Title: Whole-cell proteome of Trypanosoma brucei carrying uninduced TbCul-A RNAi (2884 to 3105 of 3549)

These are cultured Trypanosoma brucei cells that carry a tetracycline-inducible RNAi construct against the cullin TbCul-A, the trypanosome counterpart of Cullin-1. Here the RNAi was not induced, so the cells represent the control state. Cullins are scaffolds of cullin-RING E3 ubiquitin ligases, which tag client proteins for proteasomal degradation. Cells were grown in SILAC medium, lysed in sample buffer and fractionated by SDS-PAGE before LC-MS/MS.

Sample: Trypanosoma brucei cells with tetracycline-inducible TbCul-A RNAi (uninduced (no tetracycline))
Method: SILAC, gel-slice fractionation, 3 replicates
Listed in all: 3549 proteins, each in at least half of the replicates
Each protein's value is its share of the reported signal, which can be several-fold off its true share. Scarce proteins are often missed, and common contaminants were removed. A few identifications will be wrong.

id	description	abundance (ppm)
Tb927.4.4070	mevalonate kinase, putative	4.3
Tb927.2.2370	hypothetical protein, conserved	4.3
Tb927.8.2560	spliceosomal U5 snRNP-specific protein, putative	4.3
Tb927.11.16470	hypothetical protein, conserved	4.3
Tb927.11.9560	oxidoreductase, putative	4.3
Tb927.11.12750	cleavage and polyadenylation specificity factor 30 kDa subunit,CPSF 30 kDa subunit,NS1 effector domain- binding protein 1 (CPSF30)	4.3
Tb11.v5.0674	protein phosphatase 2A regulatory subunit, putative	4.3
Tb927.10.11210	hypothetical protein, conserved	4.3
Tb927.11.5550	DNA polymerase theta, putative	4.3
Tb927.10.2930	hypothetical protein, conserved	4.3
Tb927.11.13220	phospholipid:diacylglycerol acyltransferase-like protein	4.3
Tb927.9.8160	chaperone protein DNAj, putative	4.3
Tb927.11.11880	hypothetical protein	4.3
Tb927.8.5890	hypothetical protein, conserved	4.3
Tb927.7.4840	hypothetical protein, conserved	4.2
Tb927.7.4010	hypothetical protein, conserved	4.2
Tb927.6.2000	spliceosome-associated protein, putative	4.2
Tb927.11.970	hypothetical protein, conserved	4.2
Tb927.6.580	hypothetical protein, conserved	4.2
Tb927.7.5730	hypothetical protein, conserved	4.2
Tb927.11.9320	hypothetical protein, conserved	4.2
TB927.1.3220	GTPase activating protein of Rab-like GTPase, putative	4.2
Tb927.6.3720	hypothetical protein, conserved	4.2
Tb927.10.2650	hypothetical protein, conserved	4.2
Tb927.10.6290	ATP-dependent DEAD/H RNA helicase, putative	4.2
Tb927.9.7250	hypothetical protein, conserved	4.2
Tb927.11.4980	ATP-dependent DEAD/H RNA helicase, putative,ATP- dependent RNA helicase, putative	4.2
Tb927.7.5330	hypothetical protein, conserved	4.2
Tb927.10.8410	hypothetical protein, conserved	4.2
Tb927.7.700	hypothetical protein, conserved	4.2
TB927.1.1620	ATP-dependent DEAD/H RNA helicase, putative	4.2
Tb927.8.2660	hypothetical protein, conserved	4.1
Tb927.4.5320	hypothetical protein, conserved	4.1
TB927.1.3050	tRNA (Uracil-5-)-methyltransferase	4.1
Tb927.6.1270	hypothetical protein, conserved	4.1
Tb927.6.2760	hypothetical protein, conserved	4.1
Tb927.8.6730	hypothetical protein, conserved	4.1
Tb927.6.3250	hypothetical protein, conserved	4.1
Tb927.8.2450	hypothetical protein, conserved	4.1
Tb927.11.16120	hypothetical protein, conserved	4.1
Tb927.10.4070	hypothetical protein, conserved	4.1
Tb927.11.7420	phosphoadenosine phosphosulfate reductase-like protein	4.1
Tb927.9.9090	hypothetical protein, conserved	4.1
Tb927.10.9720	RNA-editing-associated protein 1,RNA-binding protein,oligo (U) binding protein,RNA editing complex protein (REAP-1)	4.1
Tb927.7.1500	nucleotide binding protein, putative (NBP 2)	4.1
Tb927.11.7850	hypothetical protein, conserved	4.1
PIF5	ATP-dependent DNA helicase PIF5	4
Tb927.6.1930	hypothetical protein, conserved	4
Tb927.10.7670	hypothetical protein, conserved	4
Tb927.4.3970	hypothetical protein, conserved	4
Tb927.11.13700	hypothetical protein, conserved	4
Tb927.4.610	hypothetical protein, conserved	4
Tb927.8.6000	fatty acid desaturase, putative	4
Tb927.10.460	NIMA-related protein kinase (NRKC)	4
Tb927.7.4960	hypothetical protein, conserved	4
Tb927.7.5430	hypothetical protein, conserved	4
Tb927.11.13380	regulator of nonsense transcripts 1, putative	4
Tb927.11.5390	hypothetical protein, conserved	4
Tb927.8.3810	hypothetical protein, conserved	4
Tb927.7.6220	protein kinase, putative	4
Tb927.11.4020	hypothetical protein, conserved	4
Tb927.10.11170	hypothetical protein, conserved	4
Tb927.10.6690	protein tyrosine phosphatase, putative (TbPTP1)	4
Tb927.11.1290	hypothetical protein, conserved	3.9
Tb927.4.4810	hypothetical protein, conserved	3.9
Tb927.3.4510	hypothetical protein, conserved	3.9
Tb927.11.12380	hypothetical protein, conserved	3.9
Tb927.6.3690	pre-mRNA cleavage complex II Clp1-like, conserved	3.9
Tb927.8.3370	Ran-binding protein, putative	3.9
Tb927.8.4570	hypothetical protein, conserved	3.9
Tb927.7.5890	hypothetical protein, conserved	3.9
Tb927.11.6660	hypothetical protein, conserved	3.9
Tb927.6.730	hypothetical protein, conserved	3.9
Tb927.11.2940	hypothetical protein, conserved	3.9
Tb927.11.5150	hypothetical protein, conserved	3.9
Tb927.7.6820	hypothetical protein, conserved	3.9
Tb11.v5.0806	hypothetical protein, conserved	3.9
Tb927.10.1900	DNA topoisomerase IA, putative	3.9
Tb927.11.2120	hypothetical protein, conserved	3.9
Tb927.7.5460	exosome-associated protein 3 (EAP3)	3.8
Tb927.11.4380	ATP-dependent RNA helicase, putative,DEAD/DEAH box RNA helicase, putative	3.8
Tb927.9.12890	hypothetical protein, conserved	3.8
Tb927.3.4890	ubiquinone biosynthesis protein COQ7 homolog, putative	3.8
Tb927.4.690	geranylgeranyl transferase type II beta subunit, putative	3.8
Tb927.2.5870	hypothetical protein, conserved	3.8
Tb927.5.3050	poly(ADP-ribose) polymerase, putative	3.8
Tb927.10.3100	glycerol-3-phosphate acyltransferase, putative	3.8
Tb927.2.5900	hypothetical protein, conserved	3.8
Tb927.10.12980	methyltransferase, putative,member of the NOL1/NOP2/sun family of proteins	3.8
Tb927.9.12800	hypothetical protein, conserved	3.8
Tb927.11.4970	predicted WD40 repeat protein	3.7
Tb927.10.2670	hypothetical protein, conserved	3.7
Tb927.10.15910	glycerol uptake protein, putative	3.7
Tb927.4.2640	hypothetical protein, conserved	3.7
Tb927.7.550	hypothetical protein, conserved	3.7
Tb927.10.13970	uracil-DNA glycosylase, putative	3.7
Tb927.7.2810	hypothetical protein, conserved	3.7
Tb927.11.12920	hypothetical protein, conserved	3.7
Tb927.7.5920	mercaptopyruvate sulfurtransferase, putative (MST)	3.7
Tb927.10.7820	hypothetical protein, conserved	3.7
Tb927.5.1560	ATP-dependent DEAD/H RNA helicase, putative	3.7
Tb927.10.8180	hypothetical protein, conserved	3.7
Tb927.7.5530	hypothetical protein, conserved	3.7
TB927.1.4250	Uncharacterized protein	3.7
Tb927.10.1200	hypothetical protein, conserved	3.7
Tb927.7.1870	hypothetical protein, conserved	3.6
Tb927.6.4360	hypothetical protein, conserved	3.6
Tb927.7.3130	hypothetical protein, conserved	3.6
Tb927.11.16800	hypothetical protein, conserved	3.6
Tb927.10.12000	iron-sulfur cluster assembly protein, putative	3.6
Tb927.10.5640	hypothetical protein, conserved	3.6
Tb927.10.3330	hypothetical protein, conserved	3.6
Tb927.5.2070	hypothetical protein, conserved	3.6
Tb927.8.3050	hypothetical protein, conserved	3.6
Tb927.9.3780	hypothetical protein, conserved	3.6
Tb927.9.2940	hypothetical protein, conserved	3.6
Tb927.11.7210	protein kinase, putative	3.6
Tb927.10.9780	ATP-dependent DEAD/H RNA helicase, putative,ATP- dependent RNA helicase, putative	3.6
Tb927.10.8210		3.6
Tb927.6.3080	hypothetical protein	3.6
Tb927.11.14910	protein phosphatase 2C, putative	3.6
Tb927.4.960	hypothetical protein, conserved	3.6
Tb927.11.6840	hypothetical protein, conserved	3.6
Tb927.6.1460	cyclin 3,mitotic cyclin, putative (CYC3)	3.5
TB927.1.1770	glutaredoxin, putative	3.5
Tb927.7.1620	hypothetical protein, conserved	3.5
Tb927.5.1910	hypothetical protein, conserved	3.5
Tb927.10.16150	ATP-dependent zinc metallopeptidase, putative	3.5
Tb927.9.13470	hypothetical protein, conserved	3.5
Tb927.11.10110	actin-like protein, putative	3.5
Tb927.6.2120	hypothetical protein, conserved	3.5
Tb927.8.6750	translationally controlled tumor protein (TCTP), putative	3.5
Tb927.11.11150	U5 snRNP-specific 40 kDa protein	3.5
Tb927.8.5640	hypothetical protein, conserved	3.5
Tb927.8.2850	Poly(A)-specific ribonuclease PARN-1	3.5
Tb927.7.2350	hypothetical protein, conserved	3.5
Tb927.4.1150	hypothetical protein, conserved	3.4
Tb927.9.8650	hypothetical protein, conserved	3.4
Tb927.8.3340	hypothetical protein, conserved	3.4
Tb927.6.1560	hypothetical protein, conserved	3.4
Tb927.7.5520	hypothetical protein, conserved	3.4
Tb927.9.7820	hypothetical protein, conserved	3.4
Tb927.7.3220	hypothetical protein, conserved	3.4
Tb927.6.2010	hypothetical protein, conserved	3.4
Tb927.8.6280	hypothetical protein, conserved	3.4
Tb927.11.6100	hypothetical protein, conserved	3.4
Tb927.11.10870	32 kDa ER-associated protein (ERAP32)	3.4
Tb927.11.8450	hypothetical protein, conserved	3.4
Tb927.11.15400	hypothetical protein, conserved	3.4
Tb927.11.10730	SNF2 DNA repair protein, putative,ATP-dependent helicase, putative,SNF2 family helicase, putative	3.4
Tb11.v5.0775	hypothetical protein, conserved	3.4
Tb927.10.9140	hypothetical protein, conserved	3.4
Tb927.11.16340	hypothetical protein, conserved	3.4
Tb927.10.7480	hypothetical protein, conserved	3.3
Tb927.7.5310	hypothetical protein, conserved	3.3
TB927.1.1020	Leucine-rich domain-containing protein	3.3
ELO4	Fatty acid elongase 4	3.3
Tb927.11.4230	hypothetical protein, conserved	3.3
Tb927.9.13330	hypothetical protein, conserved	3.3
Tb927.10.8560	small GTPase, putative (RAB23)	3.3
Tb927.11.12830	acyl-CoA binding protein, putative	3.3
Tb927.2.2180	ribosomal RNA processing protein 41B,RNase PH-like protein, putative,exosome complex exonuclease 1, putative (RRP41B)	3.3
Tb927.8.800	hypothetical protein, conserved	3.3
Tb927.5.1020	disulfide isomerase, putative	3.3
Tb927.11.14380	kinetoplast polyadenylation/uridylation factor 2	3.3
Tb927.10.7620	mitochondrial ATP-dependent zinc metallopeptidase, putative,metallo-peptidase, Clan MA(E) Family M41	3.3
Tb927.6.1720	hypothetical protein, conserved	3.3
Tb927.10.3540	hypothetical protein, conserved	3.3
Tb927.2.3480	transcription elongation factor s-II, putative (TFIIS2-2)	3.2
Tb927.8.550	peptide methionine sulfoxide reductase, putative,peptide Met(O) reductase, putative,methionine-S-sulfoxide reductase, putative	3.2
Tb927.11.1200	hypothetical protein, conserved	3.2
Tb927.8.5660	hypothetical protein, conserved	3.2
Tb927.2.2360	hypothetical protein, conserved	3.2
Tb927.10.5040	chaperone protein DNAj, putative	3.2
Tb927.11.8190	RAD51 protein (RAD51)	3.2
Tb927.7.580	GTP-binding protein, putative	3.2
Tb927.3.2430	hypothetical protein, conserved	3.2
Tb927.11.5020	hypothetical protein, conserved	3.2
Tb927.8.7200	hypothetical protein, conserved	3.2
Tb11.v5.1027	procyclin-associated gene 2-like protein, putative	3.2
Tb927.8.6210	phosphatidylinositol 3-kinase, putative (PI3K)	3.1
Tb927.10.15730	hypothetical protein, conserved	3.1
Tb927.7.1190	regulator of chromosome condensation, putative	3.1
Tb927.10.7490	cullin, putative	3.1
Tb927.10.4600	predicted SET domain protein	3.1
Tb927.10.15160	hypothetical protein, conserved	3.1
TB927.1.1700	AATF leucine zipper-containing domain-containing protein	3.1
Tb927.10.9130	pre-mRNA splicing factor ATP-dependent RNA helicase, putative	3.1
Tb927.8.6050	hypothetical protein, conserved	3.1
Tb927.10.7830	hypothetical protein, conserved	3.1
Tb927.7.530	hypothetical protein, conserved	3.1
Tb927.6.1830	hypothetical protein, conserved	3.1
Tb927.10.13270	periodic tryptophan protein 2, putative,predicted WD40 repeat protein,predicted involvement in cytokinesis,predicted involvement in cell separation	3.1
Tb927.6.1850	quiescin sulfhydryl oxidase (QSOX)	3.1
Tb927.10.2250	ubiquitin-conjugating enzyme variant Kua homologue, putative	3.1
Tb927.4.2990	hypothetical protein, conserved	3
Tb927.9.10710	elongation factor 1-alpha, putative,hsp70 subfamily B suppressor 1	3
Tb927.9.15650	hypothetical protein	3
Tb927.6.2330	RGG protein (RGG1)	3
Tb927.8.2690	hypothetical protein, conserved	3
Tb927.7.2410	hypothetical protein, conserved	3
Tb927.7.6380	ssm4 protein, putative (TbSsm4)	3
Tb927.4.4120	hypothetical protein, conserved	3
Tb927.6.3330	hypothetical protein, conserved	3
Tb927.9.11720	Iron-sulfur cluster assembly protein	3
Tb927.10.4700	dolicholphosphate-mannose synthase, putative	3
Tb927.4.3410	selenoprotein, putative	3
Tb927.11.15490	Tb-291 membrane associated protein, putative,membrane associated protein, putative	3
Tb927.4.1760	hypothetical protein, conserved	3
Tb927.2.6080	hypothetical protein, conserved	3
Tb927.8.6680	clathrin assembly sigma-adaptin protein 3, putative	3
Tb927.8.6460	hypothetical protein, conserved	3
TB927.1.2600	pumilio/PUF RNA binding protein 9 (PUF9)	3
Tb927.11.580	lipid-like atypical dual specificity phosphatase, putative	3
Tb927.4.550	hypothetical protein, conserved	3
Tb927.9.8060	hypothetical protein, conserved	3
Tb927.3.4490	protein farnesyltransferase alpha subunit, putative	2.9
Tb927.3.1810	hypothetical protein, conserved	2.9
Tb927.11.14470	hypothetical protein, conserved	2.9
Tb927.4.800	TOR-like 1 (TOR-like 1)	2.9
Tb927.9.4250	hypothetical protein, conserved	2.9
Tb927.10.11400	hypothetical protein, conserved	2.9